**BEM2 (GTPase-activating protein BEM2/IPL2), Saccharomyces cerevisiae**

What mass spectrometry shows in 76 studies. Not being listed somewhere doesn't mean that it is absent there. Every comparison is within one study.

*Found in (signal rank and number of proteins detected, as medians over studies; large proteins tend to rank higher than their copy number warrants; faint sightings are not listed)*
• cultured cells | #1100 of 3400 (62 studies, middle half 780 to 1500)
• meiotic cells | #1200 of 2600 (1 study)

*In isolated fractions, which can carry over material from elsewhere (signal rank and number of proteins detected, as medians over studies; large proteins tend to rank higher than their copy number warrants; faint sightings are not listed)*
• cultured cells, crude membranes | #130 of 3500 (1 study)
• cultured cells, chromatin | #300 of 4300 (2 studies, 180 to 410)
• cultured cells, carbonate-washed membranes | #250 of 2900 (1 study)
• cultured cells, vacuoles | #200 of 1200 (3 studies, 180 to 430)
• cultured cells, ribosomes | #340 of 1900 (1 study)
• cultured cells, nucleus | #460 of 3400 (1 study)
• cultured cells, ER membranes, Rtn1 immunoisolation | #350 of 1600 (1 study)
• cultured cells, 78,000 g pellet | #490 of 2800 (1 study)
• cultured cells, ER membranes, Elo3 immunoisolation | #430 of 2100 (1 study)
• cultured cells, 24,000 g pellet | #670 of 3400 (1 study)
• cultured cells, 12,000 g pellet | #740 of 3600 (1 study)
• cultured cells, insoluble fraction | #750 of 3200 (2 studies, 580 to 920)
• cultured cells, 6,000 g pellet | #1000 of 4000 (1 study)

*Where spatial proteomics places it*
• cytosol | yeast cells

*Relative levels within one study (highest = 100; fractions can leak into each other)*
• fractions of cultured cells: 30 kDa filter retentate 100, 50 kDa filter retentate 69, 100 kDa filter retentate 22
• fractions of cultured cells: 78,000 g pellet 100, 12,000 g pellet 85, 24,000 g pellet 84, 6,000 g pellet 73, down to cytosol 25

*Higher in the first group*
• Saccharomyces cerevisiae chemostat cultures at dilution rate 0.2 per hour; nitrogen limitation (C/N 30) vs carbon limitation: 1.3-fold (n=2)
• Saccharomyces cerevisiae chemostat cultures at dilution rate 0.2 per hour; nitrogen limitation (C/N 50) vs carbon limitation: 1.4-fold (n=2)

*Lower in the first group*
• soluble fraction of Saccharomyces cerevisiae cultures; 46 °C for 10 min vs 25 °C: 14-fold (n=3)
• soluble fraction of Saccharomyces cerevisiae cultures; 46 °C for 30 min vs 25 °C: 10-fold (n=3)
• whole-cell extracts of Saccharomyces cerevisiae cells sorted by replicative age; replicatively aged vs young cells, both in normal 2% dextrose: 8.6-fold (n=3)
• clarified lysate of Saccharomyces cerevisiae BY4742 cells from log-phase culture; desiccated and rehydrated soluble fraction vs total lysate: 1.8-fold (n=3)

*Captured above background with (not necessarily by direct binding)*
• TAP pull-downs from Saccharomyces cerevisiae BY4741 cells grown in YPD; Prp43-TAP pull-down vs untagged control pull-down: 3.1-fold (n=4)
• anti-EWSR1 immunoprecipitates from Saccharomyces cerevisiae cells; EWS::FLI1-expressing cells vs empty plasmid cells, anti-EWSR1 pull-down: 2.8-fold (n=3)

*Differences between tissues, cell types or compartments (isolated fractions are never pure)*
• high-speed sedimentation fractions of cross-linked lysate of Saccharomyces cerevisiae cells expressing Myc-tagged Tpk3; pellet vs supernatant fraction, unstressed: 3.2-fold higher (n=3)

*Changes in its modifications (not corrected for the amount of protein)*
• S1012 phosphorylation (P39960): Saccharomyces cerevisiae cells grown in SD medium; 8 days of starvation vs exponential growth, both untreated: 4.6-fold lower (n=3)
• S1012 phosphorylation (P39960): Saccharomyces cerevisiae BY4741 cells; starvation vs exponential growth: 8.1-fold lower (n=2)
• S1016 phosphorylation (P39960): Saccharomyces cerevisiae BY4741 cells; starvation vs exponential growth: 12-fold lower (n=2)
• S1026 phosphorylation (P39960): Saccharomyces cerevisiae cells grown in SD medium; heat shock vs exponential growth, both untreated: quantified only in exponential untreated (n=3)
• S1026 phosphorylation (P39960): Saccharomyces cerevisiae BY4741 cells; starvation vs exponential growth: quantified only in Exponential (n=2)
• S1029 phosphorylation (P39960): Saccharomyces cerevisiae BY4741 cells; starvation vs exponential growth: quantified only in Exponential (n=2)
• S1030 phosphorylation (P39960): Saccharomyces cerevisiae BY4741 cells; starvation vs exponential growth: quantified only in Exponential (n=2)
• S1046 phosphorylation (P39960): Saccharomyces cerevisiae cells grown in SD medium; 8 days of starvation vs exponential growth, both untreated: quantified only in exponential untreated (n=3)
• S1046 phosphorylation (P39960): Saccharomyces cerevisiae BY4741 cells; starvation vs exponential growth: 35-fold lower (n=2)
• S1054 phosphorylation (P39960): Saccharomyces cerevisiae cells grown in SD medium; 8 days of starvation vs exponential growth, both untreated: quantified only in exponential untreated (n=3)
• S1054 phosphorylation (P39960): Saccharomyces cerevisiae BY4741 cells; starvation vs exponential growth: 17-fold lower (n=2)
• S115 phosphorylation (P39960): Saccharomyces cerevisiae cells grown in synthetic dextrose complete medium; rapamycin for 1 h vs untreated, in npr1 deletion cells: 1.6-fold lower (n=3)
• S124 phosphorylation (P39960): Saccharomyces cerevisiae wild-type cells grown in synthetic dextrose complete medium; nitrogen starvation vs exponential growth, wild type: 1.7-fold higher (n=6)
• S157 phosphorylation (P39960): Saccharomyces cerevisiae cells grown in SD medium; 8 days of starvation vs exponential growth, both untreated: 3-fold higher (n=3)
• S157 phosphorylation (P39960): Saccharomyces cerevisiae BY4741 cells; starvation vs exponential growth: 6.9-fold higher (n=2)
• S160 phosphorylation (P39960): Saccharomyces cerevisiae BY4741 cells; starvation vs exponential growth: 2.6-fold higher (n=2)
• S168 phosphorylation (P39960): Saccharomyces cerevisiae BY4741 cells; starvation vs exponential growth: 2.2-fold lower (n=2)
• S1803 phosphorylation (P39960): Saccharomyces cerevisiae wild-type cells grown in synthetic dextrose complete medium; nitrogen starvation vs exponential growth, wild type: 2.4-fold higher (n=6)
• S1810 phosphorylation (P39960): Saccharomyces cerevisiae wild-type cells grown in synthetic dextrose complete medium; nitrogen starvation vs exponential growth, wild type: 2.1-fold lower (n=6)
• S1813 phosphorylation (P39960): Saccharomyces cerevisiae wild-type cells grown in synthetic dextrose complete medium; nitrogen starvation vs exponential growth, wild type: 1.7-fold lower (n=6)
• S19 phosphorylation (P39960): Saccharomyces cerevisiae wild-type cells grown in synthetic dextrose complete medium; nitrogen starvation vs exponential growth, wild type: 1.8-fold lower (n=6)
• S283 phosphorylation (P39960): Saccharomyces cerevisiae BY4741 cells; starvation vs exponential growth: 2.8-fold lower (n=2)
• S303 phosphorylation (P39960): Saccharomyces cerevisiae cells grown in synthetic dextrose complete medium; rapamycin for 1 h vs untreated, in npr1 deletion cells: 1.6-fold higher (n=3)
• S303 phosphorylation (P39960): Saccharomyces cerevisiae BY4741 cells; starvation vs exponential growth: 2.7-fold lower (n=2)
• S38 phosphorylation (P39960): Saccharomyces cerevisiae cells grown in synthetic dextrose complete medium; rim15 deletion vs wild type, both treated with rapamycin for 1 h: 3.1-fold lower (n=3)
• S382 phosphorylation (P39960): Saccharomyces cerevisiae wild-type cells grown in synthetic dextrose complete medium; nitrogen starvation vs exponential growth, wild type: 2.2-fold lower (n=6)
• S382 phosphorylation (P39960): Saccharomyces cerevisiae BY4741 cells; starvation vs exponential growth: 2-fold lower (n=2)
• S924 phosphorylation (P39960): Saccharomyces cerevisiae BY4741 cells; starvation vs exponential growth: 1.9-fold lower (n=2)
• S97 phosphorylation (P39960): Saccharomyces cerevisiae wild-type cells grown in synthetic dextrose complete medium; nitrogen starvation vs exponential growth, wild type: 1.9-fold lower (n=6)
• T1021 phosphorylation (P39960): Saccharomyces cerevisiae wild-type cells grown in synthetic dextrose complete medium; nitrogen starvation vs exponential growth, wild type: 1.9-fold lower (n=6)
• T1038 phosphorylation (P39960): Saccharomyces cerevisiae wild-type cells grown in synthetic dextrose complete medium; nitrogen starvation vs exponential growth, wild type: 2.1-fold lower (n=6)
• T1049 phosphorylation (P39960): Saccharomyces cerevisiae cells grown in SD medium; heat shock vs exponential growth, both untreated: 3.8-fold lower (n=3)
• T1049 phosphorylation (P39960): Saccharomyces cerevisiae wild-type cells grown in synthetic dextrose complete medium; nitrogen starvation vs exponential growth, wild type: 1.5-fold lower (n=6)
• T1049 phosphorylation (P39960): Saccharomyces cerevisiae BY4741 cells; starvation vs exponential growth: quantified only in Exponential (n=2)
• T147 phosphorylation (P39960): Saccharomyces cerevisiae wild-type cells grown in synthetic dextrose complete medium; nitrogen starvation vs exponential growth, wild type: 3.2-fold lower (n=6)